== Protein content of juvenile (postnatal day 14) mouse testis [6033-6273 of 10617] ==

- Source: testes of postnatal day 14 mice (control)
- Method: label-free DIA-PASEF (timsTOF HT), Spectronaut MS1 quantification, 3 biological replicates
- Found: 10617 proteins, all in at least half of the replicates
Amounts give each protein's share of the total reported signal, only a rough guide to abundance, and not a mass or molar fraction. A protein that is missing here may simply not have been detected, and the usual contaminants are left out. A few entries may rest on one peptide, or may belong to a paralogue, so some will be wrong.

rank	gene name	protein id	name	abundance (ppm)	seen in
6033	Rad51	Q08297	DNA repair protein RAD51 homolog 1	23	3/3
6034	Tbc1d12	A0A494BA22	TBC1 domain family member 12	23	3/3
6035	Slf2	Q6P9P0	SMC5-SMC6 complex localization factor protein 2	23	3/3
6036	Urm1	Q9D2P4	Ubiquitin-related modifier 1	23	3/3
6037	Usp25	P57080	Ubiquitin carboxyl-terminal hydrolase 25	23	3/3
6038	Mthfsd	Q3URQ7	Methenyltetrahydrofolate synthase domain-containing protein	23	3/3
6039	Kiz	Q3UXL4	Centrosomal protein kizuna	23	3/3
6040	Rrp36	A0A0R4J045	rRNA biogenesis protein RRP36	23	3/3
6041	Emc6	Q9CQW0	ER membrane protein complex subunit 6	23	3/3
6042	Higd1a	Q9JLR9	HIG1 domain family member 1A, mitochondrial	23	3/3
6043	C2cd4c	Q5HZI2	C2 calcium-dependent domain-containing protein 4C	23	3/3
6044	Mettl13	Q91YR5	eEF1A lysine and N-terminal methyltransferase	23	3/3
6045	Cmpk2	Q3U5Q7	UMP-CMP kinase 2, mitochondrial	23	3/3
6046	Tmem87b	Q8BKU8	Transmembrane protein 87B	23	3/3
6047	Syngr2	O55101	Synaptogyrin-2	23	3/3
6048	Zfp597	E9Q6S0	Zinc finger protein 597	23	3/3
6049	Mphosph9	A6H5Y1	M-phase phosphoprotein 9	23	3/3
6050	Reck	Q9Z0J1	Reversion-inducing cysteine-rich protein with Kazal motifs	23	3/3
6051	Radx	Q8C779	RPA-related protein RADX	23	3/3
6052	Ndufab1	Q9CR21	Acyl carrier protein, mitochondrial	23	3/3
6053	Map2	Q3TLQ0	Microtubule-associated protein	23	3/3
6054	Wfdc1	Q9ESH5	WAP four-disulfide core domain protein 1	23	3/3
6055	mt-Co3	P00416	Cytochrome c oxidase subunit 3	23	3/3
6056	Adam2	Q60718	Disintegrin and metalloproteinase domain-containing protein 2	23	3/3
6057	Chp1	P61022	Calcineurin B homologous protein 1	23	3/3
6058	Nav2	V9GXT3	Neuron navigator 2	23	3/3
6059	Rfxap	Q8VCG9	Regulatory factor X-associated protein	23	3/3
6060	Pex11a	Q9Z211	Peroxisomal membrane protein 11A	23	3/3
6061	Plin1	Q8CGN5	Perilipin-1	23	3/3
6062	F10	O88947	Coagulation factor X	23	3/3
6063	Tti2	Q8BGV4	TELO2-interacting protein 2	23	3/3
6064	Ak5	Q920P5	Adenylate kinase isoenzyme 5	23	3/3
6065	Atg12	Q9CQY1	Ubiquitin-like protein ATG12	23	3/3
6066	Rnf128	Q9D304	E3 ubiquitin-protein ligase RNF128	23	3/3
6067	Acss3	Q14DH7	Acyl-CoA synthetase short-chain family member 3, mitochondrial	23	3/3
6068	Gse1	Q3U3C9	Genetic suppressor element 1	23	3/3
6069	Rab33b	O35963	Ras-related protein Rab-33B	23	3/3
6070	Cinp	Q9D0V8	Cyclin-dependent kinase 2-interacting protein	23	3/3
6071	Agpat3	Q9D517	1-acyl-sn-glycerol-3-phosphate acyltransferase gamma	23	3/3
6072	Ndufb11	O09111	NADH dehydrogenase [ubiquinone] 1 beta subcomplex subunit 11, mitochondrial	23	3/3
6073	Rmdn2	Q8BSE0	Regulator of microtubule dynamics protein 2	23	3/3
6074	Jade1	Q6ZPI0	Protein Jade-1	23	3/3
6075	Lrig2	Q52KR2	Leucine-rich repeats and immunoglobulin-like domains protein 2	23	3/3
6076	Map2k3	O09110	Dual specificity mitogen-activated protein kinase kinase 3	23	3/3
6077	Crppa	Q5RJG7	D-ribitol-5-phosphate cytidylyltransferase	23	3/3
6078	Gnb4	P29387	Guanine nucleotide-binding protein subunit beta-4	23	3/3
6079	Patj	Q63ZW7	InaD-like protein	23	3/3
6080	Ncoa7	Q6DFV7	Nuclear receptor coactivator 7	23	3/3
6081	Dmwd	Q08274	Dystrophia myotonica WD repeat-containing protein	23	3/3
6082	Dnmbp	A0A1D5RMB5	Dynamin-binding protein	23	3/3
6083	Borcs6	Q9D6W8	BLOC-1-related complex subunit 6	23	3/3
6084	Actr5	Q80US4	Actin-related protein 5	23	3/3
6085	Ccdc77	Q9CZH8	Coiled-coil domain-containing protein 77	23	3/3
6086	Sgf29	Q9DA08	SAGA-associated factor 29	23	3/3
6087	Ptpre	P49446	Receptor-type tyrosine-protein phosphatase epsilon	23	3/3
6088	Fam20b	Q8VCS3	Glycosaminoglycan xylosylkinase	23	3/3
6089	Iffo2	Q8R2V2	Intermediate filament family orphan 2	23	3/3
6090	Hck	P08103	Tyrosine-protein kinase HCK	23	3/3
6091	Dna2	Q6ZQJ5	DNA replication ATP-dependent helicase/nuclease DNA2	23	3/3
6092	Bcl2l11	O54918	Bcl-2-like protein 11	23	3/3
6093	Ints5	Q8CHT3	Integrator complex subunit 5	23	3/3
6094	Pak4	Q8BTW9	Serine/threonine-protein kinase PAK 4	23	3/3
6095	Firrm	Q3TQQ9	FIGNL1-interacting regulator of recombination and mitosis	23	3/3
6096	Synj2bp	Q9D6K5	Synaptojanin-2-binding protein	23	3/3
6097	Rsc1a1	Q9ER99	Regulatory solute carrier protein family 1 member 1	23	3/3
6098	Ppp2r5a	Q6PD03	Serine/threonine-protein phosphatase 2A 56 kDa regulatory subunit alpha isoform	23	3/3
6099	Traf3ip1	A0A087WQD8	TRAF3-interacting protein 1	23	3/3
6100	Edrf1	Q6GQV7	Erythroid differentiation-related factor 1	23	3/3
6101	Col6a6	Q8C6K9	Collagen alpha-6(VI) chain	23	3/3
6102	Ube2a	A0A0J9YUN2	Ubiquitin-conjugating enzyme E2 A	23	3/3
6103	Tbc1d31	Q6NXY1	TBC1 domain family member 31	23	3/3
6104	Pank3	Q8R2W9	Pantothenate kinase 3	23	3/3
6105	Runx1	Q03347	Runt-related transcription factor 1	23	3/3
6106	Otc	P11725	Ornithine transcarbamylase, mitochondrial	23	3/3
6107	Atp13a2	Q9CTG6	Polyamine-transporting ATPase 13A2	23	3/3
6108	Wdtc1	Q80ZK9	WD and tetratricopeptide repeats protein 1	23	3/3
6109	Pop7	Q9DCH2	Ribonuclease P protein subunit p20	22	3/3
6110	Lrrc8c	Q8R502	Volume-regulated anion channel subunit LRRC8C	22	3/3
6111	Man1a2	P39098	Mannosyl-oligosaccharide 1,2-alpha-mannosidase IB	22	3/3
6112	Plce1	Q8K4S1	1-phosphatidylinositol 4,5-bisphosphate phosphodiesterase epsilon-1	22	3/3
6113	Suox	Q8R086	Sulfite oxidase, mitochondrial	22	3/3
6114	Rarres2	A0A0N4SVV4	Retinoic acid receptor responder protein 2	22	3/3
6115	Ocln	Q61146	Occludin	22	3/3
6116	Patz1	Q5NBY9	POZ (BTB) and AT hook-containing zinc finger 1	22	3/3
6117	Lrig1	P70193	Leucine-rich repeats and immunoglobulin-like domains protein 1	22	3/3
6118	Ppp2r5b	Q6PD28	Serine/threonine-protein phosphatase 2A 56 kDa regulatory subunit beta isoform	22	3/3
6119	Tmx2	Q9D710	Thioredoxin-related transmembrane protein 2	22	3/3
6120	Crtc2	Q3U182	CREB-regulated transcription coactivator 2	22	3/3
6121	Pawr	Q925B0	PRKC apoptosis WT1 regulator protein	22	3/3
6122	Pdpk1	Q9Z2A0	3-phosphoinositide-dependent protein kinase 1	22	3/3
6123	Haus3	Q8QZX2	HAUS augmin-like complex subunit 3	22	3/3
6124	Ston2	Q8BZ60	Stonin-2	22	3/3
6125	Fmo1	P50285	Flavin-containing monooxygenase 1	22	3/3
6126	Stk33	Q924X7	Serine/threonine-protein kinase 33	22	3/3
6127	Igkv4-57	A0A0A6YYE7	Immunoglobulin kappa variable 4-57	22	3/3
6128	Paat	Q9D2Q3	ATPase PAAT	22	3/3
6129	Igkv1-135	A0A0B4J1H7	Immunoglobulin kappa variable 1-135	22	3/3
6130	Mrps18c	Q8R2L5	Small ribosomal subunit protein bS18m	22	3/3
6131	Sez6	Q7TSK2	Seizure protein 6	22	3/3
6132	Clca3a1	Q9QX15	Calcium-activated chloride channel regulator 3A-1	22	3/3
6133	Ubp1	Q811S7	Upstream-binding protein 1	22	3/3
6134	Mllt1	Q9ERL0	Btk-PH-domain binding protein	22	3/3
6135	Rnf34	Q99KR6	E3 ubiquitin-protein ligase RNF34	22	3/3
6136	Abi3bp	A0A338P6S8	ABI family member 3-binding protein	22	3/3
6137	Hexim2	Q3TVI4	Protein HEXIM2	22	3/3
6138	Poll	Q9QXE2	DNA polymerase lambda	22	3/3
6139	Map4k2	Q61161	Mitogen-activated protein kinase kinase kinase kinase 2	22	3/3
6140	Gabpb1	Q00420	GA-binding protein subunit beta-1	22	3/3
6141	Selenop	P70274	Selenoprotein P	22	3/3
6142	Zfr2	E9Q5M4	Zinc finger RNA-binding protein 2	22	3/3
6143	Gdpgp1	Q3TLS3	GDP-D-glucose phosphorylase 1	22	3/3
6144	Niban2	Q8R1F1	Protein Niban 2	22	3/3
6145	Sirt5	Q8K2C6	NAD-dependent protein deacylase sirtuin-5, mitochondrial	22	3/3
6146	Usp37	Q8C0R0	Ubiquitin carboxyl-terminal hydrolase 37	22	3/3
6147	Pomgnt1	Q91X88	Protein O-linked-mannose beta-1,2-N-acetylglucosaminyltransferase 1	22	3/3
6148	Ska3	Q8C263	SKA complex subunit 3	22	3/3
6149	Tpbpb	A0A286YD45	Trophoblast-specific protein beta	22	3/3
6150	Ggact	Q923B0	Gamma-glutamylaminecyclotransferase	22	3/3
6151	Sox8	Q04886	Transcription factor SOX-8	22	3/3
6152	Armc9	Q9D2I5	LisH domain-containing protein ARMC9	22	3/3
6153	Nop14	Q8R3N1	Nucleolar protein 14	22	3/3
6154	Alkbh2	Q6P6J4	DNA oxidative demethylase ALKBH2	22	3/3
6155	Ccdc73	Q8CDM4	Coiled-coil domain-containing protein 73	22	3/3
6156	Adat2	Q6P6J0	tRNA-specific adenosine deaminase 2	22	3/3
6157	Atp6ap2	Q9CYN9	Renin receptor	22	3/3
6158	Apoc2	Q05020	Apolipoprotein C-II	22	2/3
6159	Ern1	Q9EQY0	Serine/threonine-protein kinase/endoribonuclease IRE1	22	3/3
6160	Mat1a	Q91X83	S-adenosylmethionine synthase isoform type-1	22	3/3
6161	Med24	Q99K74	Mediator of RNA polymerase II transcription subunit 24	22	3/3
6162	Adam15	O88839	Disintegrin and metalloproteinase domain-containing protein 15	22	3/3
6163	Phykpl	Q8R1K4	5-phosphohydroxy-L-lysine phospho-lyase	22	3/3
6164	Mb21d2	D3Z742	Nucleotidyltransferase MB21D2	22	3/3
6165	Mrpl27	Q99N92	Large ribosomal subunit protein bL27m	22	3/3
6166	Ubtd2	Q6PGH0	Ubiquitin domain-containing protein 2	22	3/3
6167	Aar2	Q9D2V5	Protein AAR2 homolog	22	3/3
6168	Fra10ac1	Q8BP78	Protein FRA10AC1 homolog	22	3/3
6169	Kptn	Q8VCX6	KICSTOR complex protein kaptin	22	3/3
6170	Fam210b	Q9D8B6	Protein FAM210B, mitochondrial	22	3/3
6171	Ggcx	Q9QYC7	Vitamin K-dependent gamma-carboxylase	22	3/3
6172	Llgl2	Q3TJ91	LLGL scribble cell polarity complex component 2	22	3/3
6173	Pmvk	Q9D1G2	Phosphomevalonate kinase	22	3/3
6174	Mrps16	Q9CPX7	Small ribosomal subunit protein bS16m	22	3/3
6175	Dnah3	Q8BW94	Dynein axonemal heavy chain 3	22	3/3
6176	Gpatch1	Q9DBM1	G patch domain-containing protein 1	22	3/3
6177	Ep300	B2RWS6	Histone acetyltransferase p300	22	3/3
6178	Nudt7	Q99P30	Peroxisomal coenzyme A diphosphatase NUDT7	22	3/3
6179	Piwil4	Q8CGT6	Piwi-like protein 4	22	3/3
6180	Actl7b	Q9QY83	Actin-like protein 7B	22	2/3
6181	Gm8334	F7CD45	Predicted gene 8334	22	3/3
6182	Gnaz	O70443	Guanine nucleotide-binding protein G(z) subunit alpha	22	3/3
6183	Q91WD4	Q91WD4	UPF0415 protein C7orf25 homolog	22	3/3
6184	Zeb1	Q64318	Zinc finger E-box-binding homeobox 1	22	3/3
6185	Eif4enif1	Q9EST3	Eukaryotic translation initiation factor 4E transporter	22	3/3
6186	Nsmce4a	G3XA30	Non-structural maintenance of chromosomes element 4	22	3/3
6187	Ext2	P70428	Exostosin-2	22	3/3
6188	Arhgap39	P59281	Rho GTPase-activating protein 39	22	3/3
6189	Smarcd2	Q99JR8	SWI/SNF-related matrix-associated actin-dependent regulator of chromatin subfamily D member 2	22	3/3
6190	Dis3l	Q8C0S1	DIS3-like exonuclease 1	22	3/3
6191	Dclk2	Q6PGN3	Serine/threonine-protein kinase DCLK2	22	3/3
6192	Ap4m1	Q9JKC7	AP-4 complex subunit mu-1	22	3/3
6193	Pgap2	Q3TQR0	Acyltransferase PGAP2	22	3/3
6194	Bak1	O08734	Bcl-2 homologous antagonist/killer	22	3/3
6195	Fastkd2	Q922E6	FAST kinase domain-containing protein 2, mitochondrial	22	3/3
6196	Aacs	Q9D2R0	Acetoacetyl-CoA synthetase	22	3/3
6197	Stx5	Q8K1E0	Syntaxin-5	22	3/3
6198	Mrpl43	Q99N89	Large ribosomal subunit protein mL43	22	3/3
6199	Echdc2	Q3TLP5	Enoyl-CoA hydratase domain-containing protein 2, mitochondrial	22	3/3
6200	Gid8	Q9D7M1	Glucose-induced degradation protein 8 homolog	22	3/3
6201	Efcab7	Q8VDY4	EF-hand calcium-binding domain-containing protein 7	22	3/3
6202	Nckap1l	Q8K1X4	Nck-associated protein 1-like	22	3/3
6203	Pum1	Q80U78	Pumilio homolog 1	22	3/3
6204	Fam133b	Q9CVI2	Protein FAM133B	22	3/3
6205	Tmem201	A2A8U2	Transmembrane protein 201	22	3/3
6206	Gadd45gip1	Q9CR59	Large ribosomal subunit protein mL64	22	3/3
6207	Mex3d	D3YTR3	RNA-binding protein MEX3D	22	3/3
6208	Tmlhe	Q91ZE0	Trimethyllysine dioxygenase, mitochondrial	22	3/3
6209	Relb	Q04863	Transcription factor RelB	22	3/3
6210	Exoc2	Q9D4H1	Exocyst complex component 2	22	3/3
6211	Map1a	Q9QYR6	Microtubule-associated protein 1A	22	3/3
6212	Mug2	P28666	Murinoglobulin-2	22	3/3
6213	Mettl21A	Q9CQL0	Protein N-lysine methyltransferase METTL21A	22	3/3
6214	Alkbh7	Q9D6Z0	Alpha-ketoglutarate-dependent dioxygenase alkB homolog 7, mitochondrial	22	3/3
6215	Timm8b	P62077	Mitochondrial import inner membrane translocase subunit Tim8 B	22	3/3
6216	Khk	A0A0J9YTU1	Ketohexokinase	22	3/3
6217	Jmjd6	Q9ERI5	Bifunctional arginine demethylase and lysyl-hydroxylase JMJD6	22	3/3
6218	Mmab	Q9D273	Corrinoid adenosyltransferase MMAB	22	3/3
6219	Lrp8	Q924X6	Low-density lipoprotein receptor-related protein 8	22	3/3
6220	Noc3l	Q8VI84	Nucleolar complex protein 3 homolog	22	3/3
6221	Med29	Q9DB91	Mediator of RNA polymerase II transcription subunit 29	22	3/3
6222	Spata22	Q5SV06	Spermatogenesis-associated protein 22	22	3/3
6223	Prkcd	P28867	Protein kinase C delta type	21	3/3
6224	Stx17	Q9D0I4	Syntaxin-17	21	3/3
6225	Pacsin3	Q99JB8	Protein kinase C and casein kinase II substrate protein 3	21	3/3
6226	Gpr107	Q8BUV8	Protein GPR107	21	3/3
6227	Kif23	E9Q5G3	Kinesin-like protein KIF23	21	3/3
6228	Dlg3	A2BEF2	Disks large homolog 3	21	3/3
6229	Cd99l2	Q8BIF0	CD99 antigen-like protein 2	21	3/3
6230	Mcts2	Q9CQ21	Malignant T-cell-amplified sequence 2	21	3/3
6231	2700097O09Rik	Q6PGK3	RIKEN cDNA 2700097O09 gene	21	3/3
6232	Plekha7	Q3UIL6	Pleckstrin homology domain-containing family A member 7	21	3/3
6233	Ighv8-12	A0A0G2JDE1	Immunoglobulin heavy variable V8-12	21	3/3
6234	Rsl24d1	Q99L28	Probable ribosome biogenesis protein RLP24	21	3/3
6235	Cnih4	Q9CX13	Protein cornichon homolog 4	21	3/3
6236	Micall2	Q3TN34	MICAL-like protein 2	21	3/3
6237	Zhx1	P70121	Zinc fingers and homeoboxes protein 1	21	3/3
6238	Tbc1d8b	A3KGB4	TBC1 domain family member 8B	21	3/3
6239	Rilpl1	Q9JJC6	RILP-like protein 1	21	3/3
6240	Myo9a	D3Z3A8	Unconventional myosin-IXa	21	3/3
6241	Enpp1	P06802	Ectonucleotide pyrophosphatase/phosphodiesterase family member 1	21	3/3
6242	Ephb2	P54763	Ephrin type-B receptor 2	21	3/3
6243	Sox9	Q04887	Transcription factor SOX-9	21	3/3
6244	Tent5d	B1ATX6	polynucleotide adenylyltransferase	21	3/3
6245	Ppp1r11	A5A4Y9	E3 ubiquitin-protein ligase PPP1R11	21	3/3
6246	Tiam1	G3UWG2	Rho guanine nucleotide exchange factor TIAM1	21	3/3
6247	Xlr4a	A2BI40	X-linked lymphocyte-regulated 4A	21	3/3
6248	Bend4	P86174	BEN domain-containing protein 4	21	3/3
6249	Rnase4	Q9JJH1	Ribonuclease 4	21	3/3
6250	Fbxw9	F8VPX2	F-box and WD-40 domain protein 9	21	3/3
6251	Akap17b	A2A3V1	A-kinase anchor protein 17B	21	3/3
6252	Cdca5	Q9CPY3	Sororin	21	3/3
6253	Hgh1	Q8C3I8	Protein HGH1 homolog	21	3/3
6254	Ttk	P35761	Dual specificity protein kinase TTK	21	3/3
6255	Atg101	Q9D8Z6	Autophagy-related protein 101	21	3/3
6256	Sparcl1	P70663	SPARC-like protein 1	21	3/3
6257	Nek7	Q9ES74	Serine/threonine-protein kinase Nek7	21	3/3
6258	Ahi1	Q8K3E5	Jouberin	21	3/3
6259	Trip6	Q9Z1Y4	Thyroid receptor-interacting protein 6	21	3/3
6260	Bcl9l	Q67FY2	B-cell CLL/lymphoma 9-like protein	21	3/3
6261	Gda	Q9R111	Guanine deaminase	21	3/3
6262	Palld	Q9ET54	Palladin	21	3/3
6263	Selenom	Q8VHC3	Selenoprotein M	21	3/3
6264	Polr2d	Q9D7M8	DNA-directed RNA polymerase II subunit RPB4	21	3/3
6265	Tgfb3	P17125	Transforming growth factor beta-3 proprotein	21	3/3
6266	Pm20d1	Q8C165	N-fatty-acyl-amino acid synthase/hydrolase PM20D1	21	3/3
6267	Haus8	Q99L00	HAUS augmin-like complex subunit 8	21	3/3
6268	Lgals9	O08573	Galectin-9	21	3/3
6269	Napepld	Q8BH82	N-acyl-phosphatidylethanolamine-hydrolyzing phospholipase D	21	3/3
6270	Dimt1	Q9D0D4	Dimethyladenosine transferase	21	3/3
6271	Lire1	P11260	LINE-1 retrotransposable element ORF1 protein	21	2/3
6272	Garre1	Q8C5X1	Granule-associated Rac and RHOG effector 1	21	3/3
6273	Kctd6	Q8BNL5	BTB/POZ domain-containing protein KCTD6	21	3/3